# FGB – Fibrinogen beta chain in Bos taurus

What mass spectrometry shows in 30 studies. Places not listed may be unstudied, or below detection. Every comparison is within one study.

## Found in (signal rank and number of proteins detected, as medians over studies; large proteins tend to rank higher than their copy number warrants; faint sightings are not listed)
blood plasma: #8 of 220 (2 studies, 7 to 9)
testis: #79 of 4400 (1 study)
corpus luteum: #55 of 1700 (1 study)
cumulus cells: #65 of 2100 (1 study)
blood serum: #51 of 400 (1 study)
rumen epithelium: #140 of 3000 (1 study)
cottage cheese (microbial community with Bos taurus): #71 of 700 (1 study)
milk (Bos mutus with Bos taurus): #62 of 410 (1 study)
yogurt (microbial community with Bos taurus): #81 of 580 (1 study)
anterior pituitary: #220 of 3800 (1 study)
milk: #63 of 290 (2 studies, 30 to 96)
Brie cheese (microbial community with Bos taurus): #140 of 1400 (1 study)
arcuate nucleus: #280 of 4300 (1 study)
kidney: #320 of 5200 (1 study)
submandibular gland: #250 of 3100 (1 study)
kefir (microbial community with Bos taurus): #110 of 390 (1 study)
skeletal muscle: #190 of 940 (1 study)
foodcrust: #100 of 230 (1 study)
sour cream (microbial community with Bos taurus): #140 of 400 (1 study)
cerebral cortex: #320 of 1200 (1 study)
vitreous humor: #320 of 1200 (1 study)
embryo: #420 of 1700 (1 study)
milk somatic cells: #420 of 1500 (1 study)
longissimus thoracis muscle: #280 of 600 (1 study)

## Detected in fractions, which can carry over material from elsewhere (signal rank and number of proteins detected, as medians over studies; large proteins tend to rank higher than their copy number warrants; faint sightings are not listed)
uterine fluid, extracellular vesicles: #20 of 1600 (2 studies, 13 to 27)
endometrium, decellularized extracellular matrix: #23 of 1900 (1 study)
fetal bovine serum, small extracellular vesicles: #16 of 800 (1 study)
oviduct, decellularized extracellular matrix: #56 of 2500 (1 study)
ovarian medulla, decellularized extracellular matrix: #58 of 2200 (1 study)
ovarian cortex, decellularized extracellular matrix: #58 of 1900 (1 study)
bone, guanidine HCl extract: #72 of 620 (1 study)
bone, hydroxylamine extract: #59 of 410 (1 study)
vitreous humor, extracellular vesicles: #97 of 970 (1 study)
infant formula, extracellular vesicles: #85 of 480 (1 study)
blood serum, filter-retained particles: #130 of 1100 (1 study)
liver, membranes: #140 of 1000 (1 study)
bone, hydroxylamine extract of residue: #88 of 290 (1 study)
heart, mitochondria: #430 of 3500 (1 study)

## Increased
5 days of high-intensity feed restriction vs before restriction — skimmed milk of mid-lactation Holstein cows — 2.1× (n=8)